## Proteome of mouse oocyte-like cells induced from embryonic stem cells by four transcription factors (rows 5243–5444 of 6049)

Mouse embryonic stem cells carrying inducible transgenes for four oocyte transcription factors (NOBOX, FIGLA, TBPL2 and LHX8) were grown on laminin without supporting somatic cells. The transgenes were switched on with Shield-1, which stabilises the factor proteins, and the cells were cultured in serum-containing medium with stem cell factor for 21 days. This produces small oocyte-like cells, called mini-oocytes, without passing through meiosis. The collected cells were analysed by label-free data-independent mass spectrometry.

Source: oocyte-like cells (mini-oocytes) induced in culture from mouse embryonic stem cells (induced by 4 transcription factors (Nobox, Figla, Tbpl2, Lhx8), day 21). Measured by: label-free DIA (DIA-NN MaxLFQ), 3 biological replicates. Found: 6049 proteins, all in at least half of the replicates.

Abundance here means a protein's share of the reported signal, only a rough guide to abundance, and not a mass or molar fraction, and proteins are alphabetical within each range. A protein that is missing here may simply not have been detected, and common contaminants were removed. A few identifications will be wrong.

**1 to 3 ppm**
2900026A02Rik; Abcb1b; Adgrl2; Afmid; Akt1s1; Alms1; Anks3; Appbp2; Arf4; Arhgap12; Arid4b; Arl14epl; Bloc1s1; C2cd2; Ca2.
Caap1; Ccdc71l; Ccdc74a; Ccdc7a; Cdc16; Cdk10; Cdk2; Cep112; Cep152; Cfap298; Chd1; Chek2; Chpf; Cib1; Clmn.
Cluap1; Cntn1; Coq8b; Cry1; Ctcf; Cttnbp2; Cul7; Cyld; Cyp2u1; Cyp4f16; Ddx54; Dennd4c; Dhx37; Dlgap2; Dnaaf10.
Dnajb14; Dnajc28; Dnajc6; Dnttip2; Dus1l; E2f4; Edc3; Ehhadh; Endod1; Ep400; Ercc4; Ergic1; F5; Fads1; Fam117b.
Fam234b; Fanca; Fat1; Fbxo31; Fbxw2; Fpgs; Gatb; Gbp9; Ggh; Gm28043; Gm32742; Gnptg; Gpatch2; Gpx2; Gtf3c2.
Gtf3c4; Gtpbp10; Habp4; Hacl1; Hk2; Hsf1; Idua; Ift140; Ift70b; Ikbkb; Ints9; Ippk; Irf2bp1; Itprid2; Jade1.
Josd1; Kdelr2; Klhdc4; Klhl21; Kmt2b; L3hypdh; Letmd1; Lztr1; Mblac1; Mcc; Mfsd5; Mgat2; Mgat4b; Mib2; Mpi.
Mrpl27; Mrps17; Mtfmt; Mus81; Mvd; Nav3; Ndufb3; Nes; Nip7; Noc2l; Noc4l; Nprl2; Obi1; Orc5; Panx1.
Pbx2; Pex12; Pfkfb3; Pinlyp; Pla2g4a; Plekhg3; Pms1; Pms2; Pnkd; Pola2; Pop4; Ppm1e; Ppp2r3d; Ppp4r3b; Ptk2b.
Pwwp3a; Pxk; Qser1; Rasa2; Rbm15b; Reep2; Reln; Retreg1; Ripor1; Rnf10; Rpl7l1; Rps6ka6; Rspry1; S100a10; Safb.
Sash1; Satb1; Scd3; Sdccag8; Septin8; Sestd1; Sfi1; Sgpp1; Siae; Slc25a19; Slc25a36; Smad1; Smarcal1; Sorcs2; Specc1.
Spindoc; Stxbp5; Suco; Suz12; Syf2; Syngr1; Taf2; Tapt1; Tbc1d30; Tbc1d32; Tbc1d8b; Tcf20; Tdp1; Tex14; Tiam2.
Tkfc; Tmem161b; Tmppe; Tmtc3; Top2a; Traf2; Trim24; Trmt44; Tulp4; Ube2z; Unc13b; Usp27x; Utp14b; Utp3; Utp6.
Wdr73; Wdr74; Xylb; Zc3hc1; Zer1; Zmiz2; Znf592.